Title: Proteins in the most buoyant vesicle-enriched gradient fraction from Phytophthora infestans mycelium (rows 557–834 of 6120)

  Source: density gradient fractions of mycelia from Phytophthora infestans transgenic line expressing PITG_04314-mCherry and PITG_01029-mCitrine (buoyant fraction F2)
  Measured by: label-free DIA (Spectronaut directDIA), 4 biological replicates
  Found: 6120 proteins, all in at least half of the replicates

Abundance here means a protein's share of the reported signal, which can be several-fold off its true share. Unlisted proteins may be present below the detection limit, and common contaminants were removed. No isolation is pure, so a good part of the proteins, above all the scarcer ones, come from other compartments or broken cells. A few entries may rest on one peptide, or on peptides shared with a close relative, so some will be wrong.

Symbol	Name	Share (ppm)	Seen in
PITG_13600	eukaryotic translation initiation factor 3 subunit, putative	250	4/4
PITG_19128	conserved hypothetical protein	250	4/4
PITG_04768	crinkler (CRN) family protein, putative	250	4/4
PITG_03472	callose synthase, putative	250	4/4
PITG_20970	triosephosphate isomerase/glyceraldehyde-3-phosphate dehydrogenase, putative	250	4/4
PITG_10979	elongation factor 1-gamma, putative	250	4/4
PITG_03065	conserved hypothetical protein	250	4/4
PITG_08714	lysyl-tRNA synthetase	250	4/4
PITG_06237	60S ribosomal protein L8, putative	250	4/4
PITG_00488	conserved hypothetical protein	250	4/4
PITG_02124	protein kinase, putative	250	4/4
PITG_10967	ras GTPase-activating protein-binding protein, putative	250	4/4
PITG_09271	ornithine aminotransferase, mitochondrial precursor	250	4/4
PITG_15807	conserved hypothetical protein	250	4/4
PITG_00566	uroporphyrinogen decarboxylase, putative	250	4/4
PITG_14278	eukaryotic translation initiation factor 4 gamma, putative	240	4/4
PITG_05660	putative GPI-anchored serine rich tenascin-like glycoprotein	240	4/4
PITG_17013	conserved hypothetical protein	240	4/4
PITG_03845	conserved hypothetical protein	240	4/4
PITG_13112	conserved hypothetical protein	240	4/4
PITG_11929	dihydrolipoyllysine-residue acetyltransferase component of pyruvate dehydrogenase complex, putative	240	4/4
PITG_15154	conserved hypothetical protein	240	3/4
PITG_04824	conserved hypothetical protein	240	4/4
PITG_17593	conserved hypothetical protein	240	4/4
PITG_12161	delta-1-pyrroline-5-carboxylate synthetase	240	4/4
PITG_08598	6-phosphogluconolactonase, putative	240	4/4
PITG_01721	Drug/Metabolite Transporter (DMT) Superfamily	240	4/4
PITG_05346	cation-transporting ATPase, putative	240	4/4
PITG_08703	conserved hypothetical protein	240	4/4
PITG_09699	conserved hypothetical protein	240	4/4
PITG_10063	omega-3 fatty acid desaturase, endoplasmic reticulum, putative	240	4/4
PITG_12309	conserved hypothetical protein	240	4/4
PITG_17240	eukaryotic translation initiation factor 3 subunit E-interacting protein, putative	240	4/4
PITG_12670	conserved hypothetical protein	240	4/4
PITG_12141	H - or Na -translocating F-type, V-type and A-type ATPase (F-ATPase) Superfamily	240	4/4
PITG_02347	conserved hypothetical protein	230	4/4
PITG_10343	conserved hypothetical protein	230	4/4
PITG_09872	cell 5A endo-1,4-betaglucanase	230	4/4
PITG_02526	dynein heavy chain	230	4/4
PITG_19281	ATP-binding cassette sub-family E member 1	230	4/4
PITG_12833	conserved hypothetical protein	230	4/4
PITG_13779	conserved hypothetical protein	230	4/4
PITG_15731	ATP-binding Cassette (ABC) Superfamily	230	4/4
PITG_00613	26S protease regulatory subunit 8	230	4/4
PITG_00764	V-type proton ATPase subunit H, putative	230	4/4
PITG_01950	protein kinase, putative	230	4/4
PITG_07036	ubiquitin activating enzyme, E1 family, putative	230	4/4
PITG_19854	conserved hypothetical protein	230	4/4
PITG_21071	threonyl-tRNA synthetase	230	4/4
PITG_03764	polyribonucleotide nucleotidyltransferase, putative	230	4/4
PITG_01427	DEAD/DEAH box RNA helicase, putative	230	4/4
PITG_07949	alpha-tubulin, putative	230	4/4
PITG_20288	conserved hypothetical protein	230	4/4
PITG_12286	ADP-ribosylation factor family	230	4/4
PITG_19659	ATP-binding Cassette (ABC) Superfamily	230	4/4
PITG_16984	cellulose synthase 4	230	4/4
PITG_05516	glutathione S-transferase omega-like protein	230	4/4
PITG_09937	dolichol-phosphate mannosyltransferase	230	4/4
PITG_09284	actin, putative	230	4/4
PITG_08031	conserved hypothetical protein	230	4/4
PITG_04568	protein kinase	230	4/4
PITG_06323	endomembrane protein 70-like protein, putative	230	4/4
PITG_09436	conserved hypothetical protein	220	4/4
PITG_13007	conserved hypothetical protein	220	4/4
PITG_06385	conserved hypothetical protein	220	4/4
PITG_19814	conserved hypothetical protein	220	4/4
PITG_18094	conserved hypothetical protein	220	4/4
PITG_12343	conserved hypothetical protein	220	4/4
PITG_02283	conserved hypothetical protein	220	4/4
PITG_01580	conserved hypothetical protein	220	4/4
PITG_14014	ATP-binding Cassette (ABC) Superfamily	220	4/4
PITG_20374	conserved hypothetical protein	220	4/4
PITG_01775	protein phosphatase 2C, putative	220	4/4
PITG_00482	conserved hypothetical protein	220	4/4
PITG_06772	ATP-binding cassette sub-family F member 1	220	4/4
PITG_03639	cellulose binding elicitor lectin (CBEL), putative	220	4/4
PITG_11729	conserved hypothetical protein	220	4/4
PITG_19608	ribosomal protein L7Ae/L30e/S12e/Gadd4, putative	220	4/4
PITG_00842	copine-like protein, putative	220	4/4
PITG_13373	conserved hypothetical protein	220	4/4
PITG_11789	conserved hypothetical protein	220	4/4
PITG_15652	H/ACA ribonucleoprotein complex subunit, putative	220	4/4
PITG_07795	myosin-like protein	220	4/4
PITG_05429	conserved hypothetical protein	220	4/4
PITG_13271	conserved hypothetical protein	220	4/4
PITG_10293	alcohol dehydrogenase, putative	220	4/4
PITG_18437	uricase, putative	220	4/4
PITG_14008	conserved hypothetical protein	210	4/4
PITG_05363	dihydrodipicolinate synthase, putative	210	4/4
PITG_07797	methionyl-tRNA synthetase, putative	210	4/4
PITG_09848	medium-chain specific acyl-CoA dehydrogenase, mitochondrial precursor	210	4/4
PITG_11247	heat shock 70 kDa protein	210	4/4
PITG_01719	conserved hypothetical protein	210	4/4
PITG_10300	electron transfer flavoprotein subunit beta	210	4/4
PITG_08306	myosin-like protein	210	4/4
PITG_17349	conserved hypothetical protein	210	4/4
PITG_12228	NADH-cytochrome b5 reductase, putative	210	4/4
PITG_15687	conserved hypothetical protein	210	4/4
PITG_08734	Chloride Channel (ClC) Family	210	4/4
PITG_11215	DnaJ subfamily C protein	210	4/4
PITG_02416	conserved hypothetical protein	210	4/4
PITG_08967	protein kinase, putative	210	4/4
PITG_05505	conserved hypothetical protein	210	4/4
PITG_10022	vacuolar protein sorting-associated protein 8	210	4/4
PITG_13342	conserved hypothetical protein	210	4/4
PITG_14180	glutamine synthetase	210	4/4
PITG_00189	conserved hypothetical protein	210	4/4
PITG_06320	T-complex protein 1 subunit epsilon	210	4/4
PITG_15761	conserved hypothetical protein	210	4/4
PITG_16090	conserved hypothetical protein	210	4/4
PITG_05501	Non-selective Cation Channel-2 (NSCC2) Family	210	4/4
PITG_04333	3-oxo-5-alpha-steroid 4-dehydrogenase, putative	200	4/4
PITG_04380	hypothetical protein	200	4/4
PITG_20344	conserved hypothetical protein	200	4/4
PITG_19054	peroxisomal multifunctional enzyme, putative	200	4/4
PITG_08613	cell 5A endo-1,4-betaglucanase, putative	200	4/4
PITG_16808	ATP-binding Cassette (ABC) Superfamily	200	4/4
PITG_14639	aminotransferase, putative	200	4/4
PITG_13660	conserved hypothetical protein	200	4/4
PITG_12562	elicitin-like protein	200	4/4
PITG_02921	valyl-tRNA synthetase	200	4/4
PITG_03575	anoctamin-like protein	200	4/4
PITG_11605	aldehyde dehydrogenase, putative	200	4/4
PITG_11996	conserved hypothetical protein	200	4/4
PITG_04661	L-aminoadipate-semialdehyde dehydrogenase large subunit, putative	200	4/4
PITG_03226	glutathione S-transferase, putative	200	4/4
PITG_16864	conserved hypothetical protein	200	4/4
PITG_21397	ribose-phosphate pyrophosphokinase, putative	200	4/4
PITG_10461	conserved hypothetical protein	200	4/4
PITG_10160	NADPH-cytochrome P450 reductase, putative	200	4/4
PITG_14598	prolyl endopeptidase, putative	190	4/4
PITG_00490	protein phosphatase 2C, putative	190	4/4
PITG_16052	animal inward rectifier K channel (IRK-C) family protein	190	4/4
PITG_01702	conserved hypothetical protein	190	4/4
PITG_02026	succinyl-CoA ligase subunit alpha, mitochondrial precursor	190	4/4
PITG_06615	H - or Na -translocating F-type, V-type and A-type ATPase (F-ATPase) Superfamily	190	4/4
PITG_07671	NADP-specific glutamate dehydrogenase, putative	190	4/4
PITG_07885	eukaryotic translation initiation factor 2 subunit alpha	190	4/4
PITG_03900	conserved hypothetical protein	190	4/4
PITG_00133	phosphoserine aminotransferase, putative	190	4/4
PITG_13265	adenosine kinase	190	4/4
PITG_17606	cation-transporting ATPase, putative	190	4/4
PITG_00923	phospholipase D, Pi-PLD-like-3	190	4/4
PITG_02594	glutamate decarboxylase	190	4/4
PITG_06566	long-chain-fatty-acid-CoA ligase, putative	190	4/4
PITG_17452	importin alpha-2 subunit	190	4/4
PITG_15890	threonine protease family T01A, putative	190	4/4
PITG_12122	proteasome subunit alpha type-5, putative	190	4/4
PITG_09289	eukaryotic translation initiation factor 3 subunit F, putative	190	4/4
PITG_03620	histidinol-phosphate aminotransferase, putative	190	4/4
PITG_15388	phenol acid carboxylase, putative	190	4/4
PITG_16461	protein kinase, putative	190	4/4
PITG_04457	tripeptidyl-peptidase, putative	190	4/4
PITG_00571	bifunctional purine biosynthesis protein PURH, putative	190	4/4
PITG_17594	conserved hypothetical protein	190	4/4
PITG_09015	NADH ubiquinone oxidoreductase, putative	190	4/4
PITG_10141	conserved hypothetical protein	190	4/4
PITG_02687	conserved hypothetical protein	190	4/4
PITG_15392	leukotriene A-4 hydrolase-like protein	190	4/4
PITG_05861	conserved hypothetical protein	180	4/4
PITG_10292	alcohol dehydrogenase, putative	180	4/4
PITG_11450	conserved hypothetical protein	180	4/4
PITG_03881	histone H2A	180	4/4
PITG_03956	conserved hypothetical protein	180	4/4
PITG_18235	transmembrane protein, putative	180	4/4
PITG_11225	P-type ATPase (P-ATPase) Superfamily	180	4/4
PITG_00014	26S proteasome non-ATPase regulatory subunit 13, putative	180	4/4
PITG_19656	GMP synthase	180	4/4
PITG_01607	actin-like protein	180	4/4
PITG_03235	60S ribosomal protein L35a-4	180	4/4
PITG_02339	26S proteasome non-ATPase regulatory subunit 12, putative	180	4/4
PITG_04500	nucleosome assembly protein 1	180	4/4
PITG_02948	conserved hypothetical protein	180	4/4
PITG_16966	2-oxoglutarate dehydrogenase E1 component, putative	180	4/4
PITG_20465	fructokinase, putative	180	4/4
PITG_14589	choline-phosphate cytidylyltransferase B	180	4/4
PITG_02664	ATP-dependent RNA helicase DBP2, putative	180	4/4
PITG_03568	DEAD/DEAH box RNA helicase, putative	180	4/4
PITG_00505	ubiquitin-conjugating enzyme E2, putative	180	4/4
PITG_01783	acetyl-CoA acetyltransferase	180	4/4
PITG_13666	conserved hypothetical protein	170	4/4
PITG_10938	protein phosphatase 2C, putative	170	4/4
PITG_05211	ATP-binding Cassette (ABC) Superfamily	170	4/4
PITG_06619	ADP-ribosylation factor family	170	4/4
PITG_01349	Type II (General) Secretory Pathway (IISP) Family	170	4/4
PITG_09449	SCO1 family protein	170	4/4
PITG_18317	phospholipid hydroperoxide glutathione peroxidase, putative	170	4/4
PITG_09941	myosin-like protein	170	4/4
PITG_09538	mitochondrial carnitine/acylcarnitine carrier protein, putative	170	4/4
PITG_11138	fumarate reductase flavoprotein subunit, putative	170	4/4
PITG_05079	glycosyltransferase	170	4/4
PITG_00437	conserved hypothetical protein	170	4/4
PITG_02191	proteasome subunit beta type-6, putative	170	4/4
PITG_03425	glycoside hydrolase, putative	170	4/4
PITG_05426	Major Facilitator Superfamily (MFS)	170	4/4
PITG_08234	DnaJ subfamily C member 2 protein	170	4/4
PITG_03486	conserved hypothetical protein	170	4/4
PITG_05539	carbon-nitrogen hydrolase, putative	170	4/4
PITG_00765	flagellar adenylate kinase	170	4/4
PITG_16048	triosephosphate isomerase	170	4/4
PITG_10883	26S proteasome non-ATPase regulatory subunit, putative	170	4/4
PITG_18735	vacuolar protein sorting-associated protein, putative	170	4/4
PITG_16069	heat shock protein 101	170	4/4
PITG_18446	26S protease regulatory subunit 6B	170	4/4
PITG_03703	conserved hypothetical protein	170	4/4
PITG_02182	homoserine dehydrogenase, putative	170	4/4
PITG_02697	ATP-binding Cassette (ABC) Superfamily	170	4/4
PITG_08495	hypothetical protein	170	4/4
PITG_22719	phosphatidylinositol kinase (PIK-G2)	170	4/4
PITG_05156	secretory protein OPEL	160	4/4
PITG_03599	alanine aminotransferase 2	160	4/4
PITG_10711	PpiC-type peptidyl-prolyl cis-trans isomerase, putative	160	4/4
PITG_02259	hsp70-like protein	160	4/4
PITG_16211	conserved hypothetical protein	160	4/4
PITG_14047	conserved hypothetical protein	160	4/4
PITG_09665	protein kinase, putative	160	4/4
PITG_02627	conserved hypothetical protein	160	4/4
PITG_01182	conserved hypothetical protein	160	4/4
PITG_14641	glutathione peroxidase, putative	160	4/4
PITG_05998	ribonucleoside-diphosphate reductase large subunit	160	4/4
PITG_04530	conserved hypothetical protein	160	4/4
PITG_21765	conserved hypothetical protein	160	4/4
PITG_13002	Major Facilitator Superfamily (MFS)	160	4/4
PITG_09789	conserved hypothetical protein	160	4/4
PITG_19768	conserved hypothetical protein	160	4/4
PITG_00681	Rab1 family GTPase, putative	160	4/4
PITG_03754	protein kinase, putative	160	4/4
PITG_02260	C2 domain-containing protein, putative	160	4/4
PITG_00585	peroxiredoxin-like protein	160	4/4
PITG_18543	conserved hypothetical protein	160	4/4
PITG_00912	3-hydroxyisobutyrate dehydrogenase, putative	160	4/4
PITG_16740	conserved hypothetical protein	160	4/4
PITG_01616	metalloprotease family M01, putative	160	4/4
PITG_04065	glycerol-3-phosphate dehydrogenase	160	4/4
PITG_15852	transmembrane protein, putative	160	4/4
PITG_02255	histone H1, putative	160	4/4
PITG_02578	60S ribosomal protein L15-1	160	4/4
PITG_09427	conserved hypothetical protein	160	4/4
PITG_09582	ATP phosphoribosyltransferase	160	4/4
PITG_16915	elongation factor Tu	160	4/4
PITG_03546	hsp70-like protein	160	4/4
PITG_01748	mitochondrial inner membrane protein OXA1	160	4/4
PITG_20491	fumarylacetoacetase	160	4/4
PITG_09482	conserved hypothetical protein	150	4/4
PITG_00879	60S ribosomal protein L30, putative	150	4/4
PITG_11719	4-hydroxyphenylpyruvate dioxygenase	150	4/4
PITG_00164	conserved hypothetical protein	150	4/4
PITG_07048	superoxide dismutase, mitochondrial precursor	150	4/4
PITG_16926	conserved hypothetical protein	150	4/4
PITG_16666	conserved hypothetical protein	150	4/4
PITG_02629	nucleolin, putative	150	4/4
PITG_00633	proteasome subunit alpha type-7, threonine protease family T01A, putative	150	4/4
PITG_12154	conserved hypothetical protein	150	4/4
PITG_17069	coatomer protein complex, putative	150	4/4
PITG_18100	conserved hypothetical protein	150	4/4
PITG_00194	casein kinase II subunit, putative	150	4/4
PITG_03738	2-isopropylmalate synthase	150	4/4
PITG_14910	conserved hypothetical protein	150	4/4
PITG_14083	glutathione reductase	150	4/4
PITG_13262	cystathionine beta-synthase	150	4/4
PITG_09419	gamma-soluble NSF attachment protein, putative	150	4/4
PITG_03802	eukaryotic translation initiation factor 6	150	4/4
PITG_10449	ATP-binding Cassette (ABC) Superfamily	150	4/4
PITG_06448	pyruvate carboxylase, mitochondrial precursor	150	4/4
PITG_00458	dihydrolipoyllysine-residue acetyltransferase component of pyruvate dehydrogenase complex, putative	150	4/4
PITG_06241	conserved hypothetical protein	150	4/4
PITG_18731	26S proteasome non-ATPase regulatory subunit, putative	150	4/4
PITG_01619	metalloprotease family M01, putative	150	4/4
PITG_16275	secreted RxLR effector peptide protein, putative	150	4/4
PITG_20849	alcohol dehydrogenase, putative	150	4/4
PITG_05927	mitochondrial import inner membrane translocase subunit, putative	150	4/4
PITG_21186	conserved hypothetical protein	150	4/4
PITG_12289	H - or Na -translocating F-type, V-type and A-type ATPase (F-ATPase) Superfamily	150	4/4
PITG_13371	60S ribosomal protein L31, putative	150	4/4
PITG_11063	26S proteasome non-ATPase regulatory subunit 7	150	4/4
PITG_00302	phenylalanyl-tRNA synthetase beta chain	150	4/4
PITG_08898	protein kinase, putative	150	4/4
PITG_00632	dolichyl-diphosphooligosaccharide-protein glycosyltransferase subunit STT3A, putative	150	4/4